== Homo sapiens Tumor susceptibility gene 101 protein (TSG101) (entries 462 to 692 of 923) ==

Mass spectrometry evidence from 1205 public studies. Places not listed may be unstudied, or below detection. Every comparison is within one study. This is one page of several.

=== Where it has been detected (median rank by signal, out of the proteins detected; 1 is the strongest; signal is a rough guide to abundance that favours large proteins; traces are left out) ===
- colon [no. 2000 of 4400 (5 studies, 1300 to 2200)]
- gingival fibroblasts (Homo sapiens with Human alphaherpesvirus 1) [no. 2100 of 5200 (1 study)]
- RPTEC/TERT1 cells [no. 1900 of 4000 (1 study)]
- NUGC-4 cells [no. 1400 of 2300 (1 study)]
- EBC-1 cells [no. 2500 of 7100 (1 study)]
- HD-MB03 cells [no. 2000 of 4300 (2 studies, 1800 to 2100)]
- HEK293 cells [no. 2400 of 6500 (40 studies, middle half 2100 to 2800)]
- femoral artery [no. 1800 of 3600 (1 study)]
- OV81.2 cells [no. 2500 of 7200 (1 study)]
- bone marrow stromal stem cells [no. 1800 of 3700 (1 study)]
- H1792 cells [no. 1600 of 2900 (1 study)]
- monocyte-derived mature dendritic cells (Homo sapiens with Human alphaherpesvirus 1) [no. 1900 of 3900 (1 study)]
- metastatic tumor [no. 1400 of 2100 (1 study)]
- RCC4 cells [no. 2400 of 6300 (1 study)]
- pancreatic cancer cells [no. 2400 of 6300 (3 studies, 2000 to 2500)]
- thoracic aorta [no. 2500 of 6800 (1 study)]
- SK-N-BE(2) cells (Homo sapiens with Human alphaherpesvirus 3) [no. 2300 of 5600 (1 study)]
- skeletal muscle myotubes [no. 1700 of 3300 (1 study)]
- SGBS preadipocytes [no. 1600 of 2600 (1 study)]
- gastric cancer cell lines [no. 2600 of 7500 (1 study)]
- A549-ACE2 cells [no. 2300 of 5700 (3 studies, 1200 to 2600)]
- U1 cells (Homo sapiens with Human immunodeficiency virus 1) [no. 2500 of 6400 (1 study)]
- cardiac organoids [no. 2200 of 5200 (2 studies, 2000 to 2500)]
- peripheral blood leukemia cells [no. 2300 of 5600 (3 studies, 2100 to 2300)]
- HGEK-16 gingival keratinocytes (Homo sapiens with Aggregatibacter aphrophilus) [no. 1800 of 3300 (1 study)]
- A431 cells [no. 2700 of 7900 (3 studies, 1400 to 2900)]
- lung tumor [no. 2100 of 4700 (5 studies, 1600 to 2400)]
- skin tumor [no. 2500 of 6500 (1 study)]
- mammary xenograft tumor (Homo sapiens with Mus musculus) [no. 2800 of 8100 (1 study)]
- BLM cells [no. 2700 of 7700 (1 study)]
- A431/CCKBR cells [no. 1800 of 3500 (1 study)]
- heart [no. 2000 of 4200 (3 studies, 1700 to 2700)]
- skeletal muscle [no. 1900 of 3700 (6 studies, 1700 to 3500)]
- A1847 cells [no. 2100 of 4400 (1 study)]
- SiHa cells (Homo sapiens with Human papillomavirus type 16) [no. 1900 of 3900 (1 study)]
- EOL-1 cells [no. 2400 of 5900 (1 study)]
- A549-ACE2 cells (Homo sapiens with Severe acute respiratory syndrome coronavirus 2) [no. 2400 of 5700 (3 studies, 1300 to 2800)]
- SIG-M5 cells [no. 2400 of 5800 (1 study)]
- imBMEP-A cells [no. 1900 of 3500 (1 study)]
- colon mucosa [no. 2000 of 4200 (3 studies, 1900 to 2100)]
- low-grade serous ovarian carcinoma cell lines [no. 2300 of 5500 (1 study)]
- urothelial tumoroids [no. 1900 of 3800 (1 study)]
- placental villi [no. 1800 of 3200 (1 study)]
- WaGa cells (Homo sapiens with Merkel cell polyomavirus) [no. 2000 of 4200 (1 study)]
- A549-hACE2 cells [no. 2600 of 6700 (1 study)]
- BE(2)-C cells [no. 2700 of 7400 (1 study)]
- PL-21 cells [no. 2400 of 5700 (1 study)]
- DKFZ-BT66 cells [no. 2400 of 5700 (1 study)]
- LN-18 cells [no. 1500 of 2300 (1 study)]
- dentate gyrus [no. 2200 of 4900 (1 study)]
- memory T cells [no. 2400 of 5500 (1 study)]
- PNT1A cells [no. 2300 of 5300 (1 study)]
- AGS cells [no. 2300 of 5300 (3 studies, 2100 to 2600)]
- HepG2 cells [no. 2500 of 6200 (19 studies, middle half 2300 to 2800)]
- HEK293T cells [no. 2400 of 5800 (34 studies, middle half 2100 to 2900)]
- KM12L4a cells [no. 2400 of 5600 (1 study)]
- ovarian clear cell carcinoma cells [no. 2500 of 6100 (1 study)]
- anterior lens capsule [no. 2400 of 5500 (1 study)]
- SCC13 cells [no. 2100 of 4400 (1 study)]
- HEL92.1.7 cells [no. 2400 of 5800 (1 study)]
- iPSC-derived retinal pigment epithelium [no. 2800 of 7600 (1 study)]
- HGEK-16 gingival keratinocytes (Homo sapiens with Aggregatibacter aphrophilus with Aggregatibacter actinomycetemcomitans) [no. 1800 of 3300 (1 study)]
- colon submucosa/wall [no. 1800 of 3000 (1 study)]
- monocyte-derived mature dendritic cells (Homo sapiens with Human alphaherpesvirus 2) [no. 2000 of 3900 (1 study)]
- renal proximal tubular epithelial cells (Homo sapiens with BK polyomavirus) [no. 2800 of 7500 (1 study)]
- iPSC-derived myoblasts [no. 2400 of 5700 (1 study)]
- SKM-1 cells [no. 2500 of 6000 (1 study)]
- cortical neurons [no. 1500 of 2200 (1 study)]
- monocytes [no. 1800 of 3000 (3 studies, 1300 to 2100)]
- RERF-LC-KJ cells [no. 1800 of 3300 (1 study)]
- MM6 cells [no. 2500 of 5900 (1 study)]
- cerebral cortex [no. 2400 of 5500 (4 studies, 1800 to 2700)]
- Tig120 fibroblasts [no. 1900 of 3500 (1 study)]
- Burkitt lymphoma tumor [no. 2300 of 4900 (1 study)]
- low-density neutrophils [no. 1900 of 3200 (1 study)]
- ovarian carcinoma [no. 2200 of 4400 (1 study)]
- ME-1 cells [no. 2500 of 5800 (1 study)]
- HUVEC-CS cells [no. 2500 of 5900 (1 study)]
- A549-hACE2 cells (Homo sapiens with Severe acute respiratory syndrome coronavirus 2) [no. 2700 of 6700 (1 study)]
- PANC-1 and stellate cell co-culture [no. 1500 of 2200 (1 study)]
- renal proximal tubular epithelial cells [no. 2800 of 7500 (1 study)]
- A673 cells [no. 2500 of 5900 (2 studies, 1600 to 3500)]
- OCI cells [no. 1800 of 2900 (1 study)]
- ML-2 cells [no. 2500 of 5800 (1 study)]
- brain [no. 2300 of 4900 (4 studies, 1500 to 2700)]
- right ventricle myocardium [no. 1700 of 2600 (1 study)]
- skull [no. 2400 of 5100 (1 study)]
- Huh-7 Lunet cells [no. 1700 of 2700 (1 study)]
- KYSE-270 cells [no. 3000 of 8300 (1 study)]
- exocrine pancreas [no. 2500 of 5800 (2 studies, 2100 to 2900)]
- intermediate monocytes [no. 2100 of 4100 (1 study)]
- HGEK-16 gingival keratinocytes [no. 1800 of 3100 (1 study)]
- bone marrow mesenchymal progenitor cells [no. 2000 of 3500 (1 study)]
- cerebellum [no. 1900 of 3300 (3 studies, 1700 to 2400)]
- cultured adipocytes [no. 2600 of 6000 (1 study)]
- OCI-AML5 cells [no. 2600 of 5900 (1 study)]
- PL45 cells [no. 1700 of 2500 (1 study)]
- induced hepatocytes [no. 2600 of 5900 (1 study)]
- CD34+ hematopoietic stem/progenitor cells [no. 2800 of 7000 (1 study)]
- kidney cortex [no. 2300 of 4600 (2 studies, 1800 to 2700)]
- LS174T cells [no. 2600 of 6000 (1 study)]
- bile duct [no. 2300 of 4600 (1 study)]
- liver metastasis [no. 2800 of 7000 (1 study)]
- hepatocyte-like cells [no. 1900 of 3300 (1 study)]
- macrophages [no. 2000 of 3600 (2 studies, 1500 to 2600)]
- olfactory bulb [no. 1800 of 2700 (1 study)]
- UMRC-2 cells [no. 1600 of 2400 (1 study)]
- ventricular zone [no. 1700 of 2600 (1 study)]
- HFF-1 cells (Homo sapiens with Human betaherpesvirus 5) [no. 2400 of 5100 (1 study)]
- NCI-H292 cells [no. 2600 of 6000 (1 study)]
- middle temporal gyrus [no. 1900 of 3200 (1 study)]
- HSB-2 cells [no. 2000 of 3300 (1 study)]
- SNU-423 cells [no. 2800 of 6600 (1 study)]
- HMEC-1 cells [no. 2000 of 3300 (1 study)]
- A549-ACE2 cells (Homo sapiens with Severe acute respiratory syndrome-related coronavirus) [no. 2600 of 5700 (1 study)]
- MIA PaCa-2 cells [no. 2700 of 6100 (8 studies, middle half 2400 to 3100)]
- THP-1 cells (Homo sapiens with Mycobacterium marinum) [no. 1900 of 3100 (1 study)]
- cervical squamous cell carcinoma cells [no. 2700 of 6300 (1 study)]
- SQ20B cells [no. 1900 of 3200 (1 study)]
- fibroblastic foci [no. 1800 of 2700 (1 study)]
- pluripotent stem cells [no. 2600 of 5600 (1 study)]
- U937 cells [no. 2700 of 6100 (4 studies, 2200 to 3200)]
- placental villi (Homo sapiens with Zika virus) [no. 2000 of 3200 (1 study)]
- CD8+ T cell clones [no. 1800 of 2800 (1 study)]
- NT2-D1 cells [no. 2400 of 4800 (1 study)]
- HBEC3-KT cells [no. 2400 of 4600 (1 study)]
- SD-1 cells [no. 2600 of 5700 (1 study)]
- brain organoids (Homo sapiens with Oropouche virus) [no. 2500 of 5200 (1 study)]
- Mono-Mac-6 cells [no. 2700 of 6000 (1 study)]
- BeWo b30 cells [no. 2200 of 4000 (1 study)]
- choroid plexus organoids [no. 2800 of 6300 (1 study)]
- HaCaT cells (Homo sapiens with Human alphaherpesvirus 1) [no. 2700 of 5800 (1 study)]
- carotid atherosclerotic plaque [no. 2300 of 4400 (1 study)]
- NB4 cells [no. 2500 of 4900 (2 studies, 2400 to 2500)]
- lung adenocarcinoma cells [no. 3000 of 7100 (2 studies, 2200 to 3800)]
- THP-1 cells (Homo sapiens with Semliki Forest virus) [no. 2500 of 4900 (1 study)]
- iPSC-derived cardiomyocyte differentiation culture [no. 2300 of 4400 (1 study)]
- kidney [no. 2300 of 4200 (4 studies, 910 to 3300)]
- brown adipocytes [no. 2000 of 3100 (1 study)]
- occipital cortex [no. 2200 of 3800 (1 study)]
- H460 cells [no. 2900 of 6500 (1 study)]
- H4 neuroglioma cells [no. 2100 of 3500 (1 study)]
- KG-1a cells [no. 2800 of 6000 (1 study)]
- Expi293F cells [no. 2100 of 3400 (1 study)]
- kidney organoids [no. 2200 of 3800 (2 studies, 1800 to 2700)]
- sensorimotor cortex [no. 2000 of 3200 (1 study)]
- NCI-H1975 cells [no. 3200 of 7900 (1 study)]
- high-grade glioma [no. 2500 of 4600 (1 study)]
- HL-60 cells [no. 2700 of 5700 (3 studies, 2700 to 3900)]
- cytotrophoblast progenitor cells [no. 2000 of 2900 (1 study)]
- ECRF24 cells [no. 2100 of 3300 (1 study)]
- AML blasts [no. 2800 of 5800 (2 studies, 2400 to 3100)]
- RS4;11 cells [no. 2800 of 5800 (1 study)]
- OV231 cells [no. 3100 of 7200 (1 study)]
- KG-1 cells [no. 2800 of 6000 (1 study)]
- SK-MEL-239 cells [no. 2500 of 4700 (1 study)]
- Capan-2 cells [no. 2600 of 4900 (1 study)]
- premotor cortex [no. 2200 of 3700 (1 study)]
- HPB-ALL cells [no. 2100 of 3200 (1 study)]
- MOLT-4 cells [no. 2900 of 6100 (1 study)]
- hepatic progenitor cells [no. 2200 of 3400 (1 study)]
- parietal cortex [no. 2300 of 3700 (1 study)]
- Hep3B2.1-7 cells [no. 3000 of 6600 (1 study)]
- 2102Ep cells [no. 2100 of 3200 (1 study)]
- LUHMES cells [no. 2600 of 4700 (2 studies, 2500 to 2700)]
- pelvis [no. 2800 of 5400 (1 study)]
- LOUCY cells [no. 2300 of 3600 (1 study)]
- ACHN cells [no. 2200 of 3400 (1 study)]
- primary hepatocytes [no. 2800 of 5400 (2 studies, 2600 to 2900)]
- iPS cells [no. 2500 of 4300 (3 studies, 2300 to 3300)]
- Caki-1 cells [no. 2200 of 3400 (1 study)]
- ERα-CALUX cells [no. 2600 of 4700 (1 study)]
- temporal lobe [no. 2300 of 3800 (1 study)]
- NCI-H2030 cells [no. 2900 of 5600 (2 studies, 2800 to 2900)]
- hepatocyte spheroids [no. 2300 of 3700 (1 study)]
- UPMD2 cells [no. 2200 of 3200 (1 study)]
- naive T cells [no. 2800 of 5400 (1 study)]
- honeycomb cyst airway [no. 2300 of 3500 (1 study)]
- mature monocyte-derived dendritic cells (Homo sapiens with human herpesvirus 2) [no. 2400 of 3800 (1 study)]
- urothelial tumor cells [no. 2400 of 3700 (1 study)]
- HMC3 cells [no. 3500 of 8100 (2 studies, 3000 to 4000)]
- A549 cells (Homo sapiens with Human adenovirus C serotype 5) [no. 2900 of 5600 (1 study)]
- fibroblasts (Homo sapiens with Human betaherpesvirus 5) [no. 3300 of 6900 (1 study)]
- VL-17A cells [no. 3100 of 6100 (1 study)]
- liver [no. 2800 of 5100 (11 studies, middle half 2200 to 3100)]
- ileum [no. 2300 of 3500 (1 study)]
- UPMM3 cells [no. 2200 of 3200 (1 study)]
- thyroid gland [no. 2500 of 4100 (2 studies, 2400 to 2700)]
- SK-N-SH cells [no. 2300 of 3300 (1 study)]
- PEER cells [no. 2300 of 3400 (1 study)]
- RPMI-8226 cells [no. 2800 of 4900 (3 studies, 680 to 3200)]
- HCC1937 cells [no. 2500 of 4100 (1 study)]
- diffuse intrinsic pontine glioma cells [no. 2600 of 4100 (1 study)]
- pleura [no. 3000 of 5500 (1 study)]
- RH36 cells [no. 2600 of 4300 (1 study)]
- naive pluripotent stem cells [no. 2700 of 4300 (1 study)]
- iPSC-derived cardioids [no. 2700 of 4600 (1 study)]
- oral squamous cell carcinoma [no. 2800 of 4600 (1 study)]
- stem cell-derived islets [no. 2800 of 4700 (1 study)]
- PeTa cells [no. 2500 of 3700 (1 study)]
- HepAD38 cells [no. 2700 of 4400 (1 study)]
- PLB-985 cells [no. 3200 of 5900 (1 study)]
- aortic valve [no. 2600 of 3800 (1 study)]
- skull bone marrow [no. 2800 of 4300 (1 study)]
- CD34+ bone marrow cells [no. 2700 of 4100 (1 study)]
- HK-2 cells (Homo sapiens with Severe acute respiratory syndrome coronavirus 2) [no. 2800 of 4300 (1 study)]
- blastocyst [no. 3300 of 5800 (1 study)]
- pluripotent stem cell-derived neurons [no. 2800 of 4100 (1 study)]
- CD4+ T cells [no. 3800 of 7700 (2 studies, 3000 to 4700)]
- rectal cancer [no. 2800 of 4000 (1 study)]
- JJN-3 cells [no. 4000 of 8400 (1 study)]
- hepatocytes [no. 2900 of 4300 (2 studies, 2800 to 3000)]
- HSMM-C3 cells [no. 2900 of 4100 (1 study)]
- Huh7 xenograft tumor (Homo sapiens with Mus musculus) [no. 3000 of 4400 (1 study)]
- PEO1 cells [no. 3600 of 6300 (1 study)]
- SEM cells [no. 4200 of 8100 (1 study)]
- N/TERT-1 keratinocytes [no. 3900 of 6900 (1 study)]
- vertebra bone marrow [no. 3600 of 5400 (1 study)]
- HMy2.C1R cells [no. 4300 of 7700 (1 study)]
- metastatic pancreatic ductal adenocarcinoma tumor [no. 4100 of 7000 (1 study)]
- AMO-1 cells [no. 3600 of 5300 (1 study)]
- D283 Med cells [no. 5300 of 9600 (1 study)]

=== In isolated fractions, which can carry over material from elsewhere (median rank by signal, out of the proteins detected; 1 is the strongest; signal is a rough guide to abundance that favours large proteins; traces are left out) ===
- HIPEC cells, extracellular vesicles [no. 33 of 2200 (1 study)]
- culture medium, virions (Mason-Pfizer monkey virus with Homo sapiens) [no. 10 of 140 (1 study)]
- HIPEC cells, extracellular vesicles (Homo sapiens with Human betaherpesvirus 5) [no. 47 of 2300 (1 study)]
- LAPC-4 cells, extracellular vesicles [no. 91 of 5600 (1 study)]
- LNCaP cells, extracellular vesicles [no. 82 of 3800 (1 study)]
- COLO 205 cells, extracellular vesicles [no. 81 of 2100 (1 study)]
- SK-MEL-147 cells, extracellular vesicles [no. 41 of 500 (1 study)]
- ARPE-19 cells, extracellular vesicles [no. 85 of 1700 (1 study)]
- A3.01 cells, extracellular vesicles [no. 59 of 770 (1 study)]